CHLRE_07g341850v5 (Translation initiation factor IF-2, chloroplastic), Chlamydomonas reinhardtii

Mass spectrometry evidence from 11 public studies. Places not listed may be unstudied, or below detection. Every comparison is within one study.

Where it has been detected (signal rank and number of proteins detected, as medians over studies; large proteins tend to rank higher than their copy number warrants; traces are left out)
  cultured cells	no. 1500 of 2700 (9 studies, middle half 1400 to 1600)

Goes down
  very low CO2 (24 h) vs high CO2, in wild type [Chlamydomonas reinhardtii CC-4349 cells grown photoautotrophically]: 2.2-fold (n=6)
  very low CO2 (24 h) vs high CO2, in CP12 deletion mutant [Chlamydomonas reinhardtii CC-4349 cells grown photoautotrophically]: 1.8-fold (n=6)

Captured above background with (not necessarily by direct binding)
  HA-tagged uS3 pull-down (chloramphenicol) vs wild-type untagged control pull-down [anti-HA pull-downs from Chlamydomonas reinhardtii cells]: 200-fold (n=3)
  uL5c-HA pull-down vs untagged control, both at 25 °C [anti-HA pull-downs of plastid ribosomes (uL5c-HA) from Chlamydomonas reinhardtii CC-1690 cells vs anti-HA pull-downs from Chlamydomonas reinhardtii CC-1690 cells without HA-tagged protein]: 63-fold (n=3)
  uL5c-HA pull-down vs untagged control, both after 15 min at 40 °C [anti-HA pull-downs of plastid ribosomes (uL5c-HA) from Chlamydomonas reinhardtii CC-1690 cells vs anti-HA pull-downs from Chlamydomonas reinhardtii CC-1690 cells without HA-tagged protein]: 6.7-fold (n=3)
  uL5c-HA pull-down vs untagged control, both after 180 min at 40 °C [anti-HA pull-downs of plastid ribosomes (uL5c-HA) from Chlamydomonas reinhardtii CC-1690 cells vs anti-HA pull-downs from Chlamydomonas reinhardtii CC-1690 cells without HA-tagged protein]: 58-fold (n=3)